# cox-6A Cytochrome c oxidase subunit 6A, mitochondrial in Caenorhabditis elegans [Q20779]

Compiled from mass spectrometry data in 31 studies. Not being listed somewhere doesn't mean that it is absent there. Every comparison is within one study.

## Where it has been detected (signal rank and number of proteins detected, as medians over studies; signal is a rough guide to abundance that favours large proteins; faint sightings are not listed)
  intestine	rank 200 of 2100 (1 study)
  gonad	rank 320 of 2500 (1 study)
  whole body	rank 500 of 5100 (7 studies, 330 to 1100)
  whole worm	rank 290 of 1400 (1 study)
  whole organism	rank 540 of 4100 (6 studies, 400 to 1200)
  L4 larva	rank 570 of 3800 (2 studies, 410 to 720)
  dauer larva	rank 510 of 3100 (1 study)
  adult worm	rank 560 of 2100 (1 study)
  germline	rank 370 of 720 (1 study)
  larva	rank 830 of 3300 (1 study)
  young adult	rank 1200 of 4900 (3 studies, 560 to 1700)
  gravid adult	rank 1100 of 3400 (1 study)
  whole animal	rank 1400 of 4700 (4 studies, 360 to 2700)

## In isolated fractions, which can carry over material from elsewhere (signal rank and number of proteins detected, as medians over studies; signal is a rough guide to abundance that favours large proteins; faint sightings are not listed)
  whole animal, polysomes	rank 200 of 2900 (1 study)
  L4 larva, mitochondria	rank 600 of 5900 (1 study)
  whole animal, insoluble fraction	rank 850 of 3900 (1 study)
  whole-animal lysate, insoluble fraction	rank 730 of 2700 (1 study)

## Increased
  single whole adult Caenorhabditis elegans worms; adult day 5 vs adult day 1: 1.5× (n=11)
  whole wild-type Caenorhabditis elegans nematodes; urolithin A vs untreated: 2.3× (n=3)
  whole day 5 adult Caenorhabditis elegans worms; rpn-6 RNAi vs empty vector RNAi: quantified only in rpn-6 RNAi (n=3)

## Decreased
  whole daf-2(e1370) mutant Caenorhabditis elegans larvae; L3 larvae (exiting dauer) vs dauer larvae: 2.3× (n=3)
  insoluble protein aggregates from Caenorhabditis elegans; day 6 vs day 0, wild type: 3× (n=3)
  whole Caenorhabditis elegans worms; ufd-3 mutant vs wild type: 1.5× (n=3)

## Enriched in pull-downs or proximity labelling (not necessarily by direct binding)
  streptavidin pull-downs of biotinylated proteins from whole L4/young adult Caenorhabditis elegans MP3 strain; SUTU-7::TurboID pull-down vs SEC-61.B TurboID control: 2× (n=3)
  anti-GFP immunoprecipitates from Caenorhabditis elegans animals; ENDU-2::EGFP pull-down vs control pull-down: quantified only in ENDU-2 IP (n=2)

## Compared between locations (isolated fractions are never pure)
  Caenorhabditis elegans; gonad vs intestine, single-worm tissue: 2.3× lower (n=6)
  Caenorhabditis elegans; gonad vs intestine, tissue pooled from five worms: 3.2× lower (n=4)
  Caenorhabditis elegans; gonad vs intestine: 3.1× lower (n=3)